Title: DDT – D-dopachrome decarboxylase, Homo sapiens [P30046] (entries 1 to 210 of 632)

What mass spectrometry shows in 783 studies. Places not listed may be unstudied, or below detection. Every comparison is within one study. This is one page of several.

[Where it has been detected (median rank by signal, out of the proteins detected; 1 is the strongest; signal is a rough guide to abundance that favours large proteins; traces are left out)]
  HEK293 Flp-In cells: rank 35 of 8400 (1 study)
  HMy2.C1R cells: rank 49 of 7700 (1 study)
  synovial fibroblasts: rank 64 of 2200 (1 study)
  OV81.2 cells: rank 140 of 7200 (1 study)
  skull: rank 120 of 4200 (2 studies, 84 to 150)
  liver: rank 130 of 4700 (14 studies, middle half 57 to 160)
  cultured adipocytes: rank 150 of 6000 (1 study)
  SK-MEL-2 cells: rank 160 of 6600 (1 study)
  Flp-In 293 cells: rank 190 of 7700 (1 study)
  HepaRG cells: rank 100 of 2200 (1 study)
  mobilized peripheral blood CD34+ cells: rank 210 of 8300 (1 study)
  ovarian tumor: rank 220 of 8900 (1 study)
  pelvis: rank 170 of 5400 (1 study)
  CaOV3 cells: rank 170 of 5000 (1 study)
  anterior lens capsule: rank 180 of 5500 (1 study)
  exocrine pancreas: rank 180 of 5800 (2 studies, 170 to 200)
  skull bone marrow: rank 160 of 4300 (1 study)
  vertebra: rank 190 of 5700 (1 study)
  leukemic stem/progenitor cells: rank 220 of 7800 (1 study)
  VL-17A cells: rank 200 of 6100 (1 study)
  H1299 cells: rank 220 of 7300 (3 studies, 180 to 600)
  primary hepatocytes: rank 210 of 5400 (2 studies, 200 to 220)
  meninges: rank 170 of 3100 (1 study)
  aortic endothelial cells: rank 280 of 8600 (1 study)
  A2780 cells: rank 280 of 7300 (3 studies, 260 to 540)
  ocular surface: rank 130 of 1600 (1 study)
  pancreatic cancer cells: rank 280 of 7000 (2 studies)
  left ventricle: rank 270 of 6200 (3 studies, 270 to 430)
  pelvis bone marrow: rank 260 of 5500 (1 study)
  blood outgrowth endothelial cells: rank 320 of 8300 (1 study)
  rectal cancer: rank 220 of 4000 (1 study)
  liver endothelial cells: rank 320 of 8400 (1 study)
  mammary xenograft tumor (Homo sapiens with Mus musculus): rank 320 of 8100 (1 study)
  brain endothelial cells: rank 320 of 8500 (1 study)
  NCI-H660 cells: rank 350 of 9500 (1 study)
  kidney endothelial cells: rank 330 of 8500 (1 study)
  lung endothelial cells: rank 330 of 8500 (1 study)
  vertebra bone marrow: rank 280 of 5400 (1 study)
  subcutaneous adipose tissue: rank 270 of 4800 (2 studies, 160 to 370)
  H441 cells: rank 340 of 7600 (3 studies, 250 to 1100)
  cardiac endothelial cells: rank 360 of 8400 (1 study)
  BE(2)-C cells: rank 290 of 5400 (2 studies, 220 to 360)
  colon cancer cells: rank 310 of 6100 (1 study)
  HAP1 cells: rank 340 of 7100 (5 studies, 120 to 1300)
  medulloblastoma tumor: rank 360 of 8300 (1 study)
  MM.1S cells: rank 300 of 5400 (3 studies, 130 to 2200)
  thrombus: rank 200 of 2300 (1 study)
  cholangiocytes: rank 360 of 7500 (1 study)
  articular chondrocytes: rank 350 of 7200 (1 study)
  OPM-2 cells: rank 370 of 8100 (1 study)
  ACH-3P cells: rank 220 of 2600 (1 study)
  stem cell-derived islets: rank 300 of 4700 (1 study)
  HEK293T cells: rank 350 of 6300 (25 studies, middle half 170 to 570)
  prostate: rank 300 of 4700 (2 studies, 260 to 340)
  hESC-derived organoids: rank 380 of 7200 (1 study)
  A375R cells: rank 350 of 5600 (1 study)
  intestinal organoid monolayers (Homo sapiens with microbial community): rank 380 of 6300 (1 study)
  OVCAR-8 cells: rank 380 of 6000 (1 study)
  bone marrow plasma cells: rank 310 of 3900 (1 study)
  MV4-11 cells: rank 410 of 6700 (3 studies, 360 to 1600)
  differentiated neural progenitor cells: rank 390 of 5900 (1 study)
  T-REx-293 cells: rank 480 of 8900 (1 study)
  NBL-S cells: rank 320 of 3900 (1 study)
  bile: rank 230 of 2000 (2 studies, 210 to 260)
  interventricular septum: rank 390 of 5400 (1 study)
  AC16 cells: rank 430 of 6500 (2 studies, 330 to 520)
  A375 cells: rank 420 of 6000 (7 studies, 350 to 3700)
  Huh7 xenograft tumor (Homo sapiens with Mus musculus): rank 360 of 4400 (1 study)
  22Rv1 cells: rank 350 of 4200 (6 studies, 160 to 680)
  glioblastoma cells: rank 380 of 4800 (4 studies, 160 to 1900)
  trophectoderm-like cells: rank 520 of 8600 (1 study)
  HepG2 cells: rank 480 of 7200 (13 studies, middle half 310 to 880)
  mature monocyte-derived dendritic cells: rank 360 of 3800 (1 study)
  HEL cells: rank 440 of 5500 (1 study)
  MelJuSo cells: rank 480 of 6700 (1 study)
  T47D cells: rank 440 of 5600 (5 studies, 360 to 2300)
  MEG-01 cells: rank 510 of 7300 (2 studies, 210 to 810)
  cerebral cortex: rank 470 of 6100 (2 studies, 280 to 660)
  pancreatic islets: rank 460 of 5800 (2 studies, 330 to 590)
  RPMI-8226 cells: rank 410 of 4500 (2 studies, 230 to 590)
  tear fluid: rank 340 of 3000 (5 studies, 320 to 480)
  BeWo b30 cells: rank 390 of 4000 (1 study)
  aortic smooth muscle cells: rank 450 of 5300 (1 study)
  kidney cortex: rank 500 of 6200 (1 study)
  endometrium: rank 400 of 4000 (1 study)
  colon goblet cells: rank 540 of 6800 (1 study)
  choroid plexus organoids: rank 520 of 6300 (1 study)
  skin fibroblasts: rank 490 of 5700 (3 studies, 330 to 1200)
  olfactory neuroepithelial cells: rank 360 of 2900 (1 study)
  medulla oblongata: rank 360 of 2900 (1 study)
  cerebral organoids: rank 550 of 6800 (3 studies, 550 to 3600)
  mature monocyte-derived dendritic cells (Homo sapiens with human herpesvirus 1): rank 410 of 3800 (1 study)
  iPSC-derived cardiomyocyte differentiation culture: rank 440 of 4400 (1 study)
  AGS cells: rank 490 of 5300 (3 studies, 370 to 560)
  heart: rank 440 of 4200 (3 studies, 340 to 460)
  Merkel cell carcinoma xenograft tumor (Homo sapiens with Mus musculus): rank 700 of 11000 (1 study)
  endothelial colony forming cells: rank 620 of 8300 (1 study)
  JSQ-3 cells: rank 390 of 3300 (1 study)
  Hep3B2.1-7 cells: rank 560 of 6600 (1 study)
  MCF10A cells: rank 560 of 6300 (7 studies, 270 to 1200)
  substantia nigra: rank 490 of 4800 (3 studies, 230 to 2400)
  skin tumor: rank 580 of 6500 (1 study)
  DLD-1 cells: rank 680 of 8900 (3 studies, 310 to 2100)
  monocyte-derived mature dendritic cells: rank 450 of 3900 (1 study)
  SK-MEL-28 cells: rank 610 of 7000 (2 studies, 480 to 730)
  glioma stem cells: rank 610 of 7000 (3 studies, 540 to 1400)
  pluripotent stem cells: rank 550 of 5600 (1 study)
  SQ20B cells: rank 420 of 3200 (1 study)
  HEK293 cells: rank 610 of 6800 (21 studies, middle half 400 to 1200)
  SH-SY5Y cells: rank 630 of 7100 (11 studies, middle half 480 to 1300)
  LP-1 cells: rank 670 of 8100 (1 study)
  monocyte-derived mature dendritic cells (Homo sapiens with Human alphaherpesvirus 2): rank 470 of 3900 (1 study)
  monocyte-derived mature dendritic cells (Homo sapiens with Human alphaherpesvirus 1): rank 470 of 3900 (1 study)
  medulloblastoma: rank 680 of 7700 (2 studies, 350 to 1000)
  adrenal gland: rank 620 of 6300 (3 studies, 220 to 630)
  carotid artery: rank 370 of 2200 (1 study)
  adipocytes: rank 490 of 3700 (2 studies, 140 to 830)
  Panc-1 cells: rank 680 of 7200 (4 studies, 470 to 2200)
  colon: rank 530 of 4400 (3 studies, 360 to 1100)
  pancreas: rank 540 of 4500 (5 studies, 140 to 1300)
  NLF cells: rank 480 of 3600 (1 study)
  MIA PaCa-2 cells: rank 580 of 5100 (7 studies, 230 to 2400)
  SW1463 cells: rank 760 of 8600 (1 study)
  HGEK-16 gingival keratinocytes (Homo sapiens with Aggregatibacter aphrophilus): rank 480 of 3300 (1 study)
  OVSAHO cells: rank 580 of 5000 (1 study)
  mural thrombus: rank 340 of 1700 (1 study)
  pancreatic cancer cell lines: rank 490 of 3500 (1 study)
  PC-3 cells: rank 680 of 6600 (4 studies, 120 to 2000)
  Ramos cells: rank 620 of 5500 (4 studies, 470 to 910)
  trigeminal ganglion: rank 400 of 2300 (1 study)
  melanoma: rank 720 of 7300 (3 studies, 410 to 2100)
  HT-29 cells: rank 810 of 9100 (3 studies, 390 to 1200)
  THP-1 macrophages: rank 590 of 4800 (8 studies, middle half 480 to 900)
  pancreatic stroma: rank 380 of 2000 (1 study)
  colorectal cancer organoids: rank 680 of 6200 (3 studies, 280 to 1500)
  iPSC-derived midbrain progenitor cells: rank 700 of 6700 (1 study)
  IGROV1 cells: rank 620 of 5200 (1 study)
  blood neutrophils: rank 540 of 3900 (8 studies, middle half 370 to 680)
  kidney: rank 500 of 3200 (4 studies, 340 to 1700)
  HGEK-16 gingival keratinocytes (Homo sapiens with Aggregatibacter aphrophilus with Aggregatibacter actinomycetemcomitans): rank 510 of 3300 (1 study)
  mature monocyte-derived dendritic cells (Homo sapiens with human herpesvirus 2): rank 550 of 3800 (1 study)
  astrocytes: rank 560 of 4000 (3 studies, 460 to 2200)
  brain: rank 580 of 4300 (4 studies, 200 to 880)
  LS174T cells: rank 690 of 6000 (1 study)
  HaCaT cells: rank 560 of 3900 (4 studies, 210 to 2900)
  LNCaP cells: rank 630 of 5000 (6 studies, 45 to 2700)
  HGEK-16 gingival keratinocytes (Homo sapiens with Aggregatibacter actinomycetemcomitans): rank 520 of 3300 (1 study)
  Huh1 cells: rank 690 of 5900 (2 studies, 230 to 1200)
  LS180 cells: rank 940 of 11000 (1 study)
  drain fluid: rank 350 of 1500 (1 study)
  QBI-293 cells: rank 760 of 7000 (1 study)
  THP-1 cells: rank 710 of 5900 (9 studies, middle half 630 to 1100)
  iPSC-derived midbrain dopaminergic neurons: rank 770 of 6800 (2 studies, 280 to 1300)
  monocyte-derived macrophages: rank 720 of 5900 (3 studies, 640 to 860)
  SK-BR-3 cells: rank 710 of 5700 (2 studies, 210 to 1200)
  Caco-2 cells: rank 780 of 6800 (3 studies, 570 to 1000)
  gingival crevicular fluid: rank 280 of 880 (1 study)
  C-33 A cells: rank 350 of 1400 (1 study)
  HGEK-16 gingival keratinocytes: rank 530 of 3100 (1 study)
  iPSC-derived endothelial cells: rank 780 of 6700 (1 study)
  seminal vesicle: rank 410 of 1800 (1 study)
  breast: rank 730 of 5900 (3 studies, 330 to 2300)
  SNU-387 cells: rank 760 of 6300 (2 studies, 440 to 1100)
  glomerulus: rank 520 of 2900 (2 studies, 320 to 730)
  iPSC-derived neurons: rank 800 of 6900 (3 studies, 730 to 1200)
  HMC3 cells: rank 870 of 8100 (2 studies, 580 to 1200)
  duodenum: rank 380 of 1500 (1 study)
  SW480 cells: rank 870 of 7900 (3 studies, 770 to 1300)
  exocrine pancreas parenchyma: rank 480 of 2500 (1 study)
  tumor interstitial fluid: rank 460 of 2200 (1 study)
  HSC-6 cells: rank 560 of 3200 (1 study)
  induced pluripotent stem cells: rank 850 of 7500 (12 studies, middle half 610 to 1100)
  sperm: rank 580 of 3300 (4 studies, 15 to 1500)
  pancreatic duct-like organoids: rank 730 of 5200 (2 studies, 230 to 1200)
  OV231 cells: rank 860 of 7200 (1 study)
  colorectal tumor: rank 920 of 8000 (2 studies, 320 to 1500)
  occipital cortex: rank 630 of 3800 (1 study)
  kidney organoids: rank 600 of 3500 (1 study)
  THP-1 cells (Homo sapiens with Mycobacterium marinum): rank 570 of 3100 (1 study)
  LUHMES cells: rank 700 of 4700 (2 studies, 680 to 730)
  A549 cells: rank 880 of 7300 (16 studies, middle half 570 to 2000)
  skeletal muscle: rank 480 of 2100 (14 studies, middle half 410 to 720)
  DU145 cells: rank 830 of 6200 (2 studies, 720 to 940)
  KURAMOCHI cells: rank 760 of 5100 (1 study)
  frontal cortex: rank 670 of 3900 (4 studies, 370 to 1200)
  OVCAR-3 cells: rank 1000 of 8700 (2 studies, 430 to 1600)
  epidermis of skin equivalent: rank 660 of 3700 (1 study)
  skin: rank 640 of 3400 (10 studies, middle half 420 to 1100)
  neural retina: rank 320 of 810 (1 study)
  HT-1080 cells: rank 1000 of 8500 (2 studies, 680 to 1400)
  anus: rank 560 of 2600 (1 study)
  dermal fibroblasts: rank 860 of 5800 (6 studies, 460 to 2100)
  head and neck squamous cell carcinoma tumor: rank 1100 of 9200 (1 study)
  C-28/I2 cells: rank 700 of 3800 (1 study)
  gingival fibroblasts (Homo sapiens with Human alphaherpesvirus 1): rank 820 of 5200 (1 study)
  iPSC-derived macrophages: rank 830 of 5300 (3 studies, 430 to 1200)
  neural progenitor cells: rank 970 of 7300 (3 studies, 930 to 1400)
  colon organoids: rank 980 of 7500 (1 study)
  retina: rank 730 of 4100 (2 studies, 710 to 750)
  WM-266-4 cells: rank 570 of 2500 (1 study)
  temporal lobe: rank 700 of 3800 (1 study)
  cerebellar cortex: rank 440 of 1500 (1 study)
  HPAF-II cells: rank 810 of 4900 (1 study)
  renal proximal tubular epithelial cells (Homo sapiens with BK polyomavirus): rank 1000 of 7500 (1 study)
  type 2 skeletal muscle fibers: rank 510 of 1900 (1 study)
  HPNE cells: rank 820 of 4900 (1 study)
  EA.hy926 cells: rank 1000 of 7900 (2 studies, 580 to 1500)
  induced neurons: rank 890 of 5900 (5 studies, 39 to 1500)
  KM12 cells: rank 960 of 6700 (1 study)
  ES-2 cells: rank 820 of 4800 (1 study)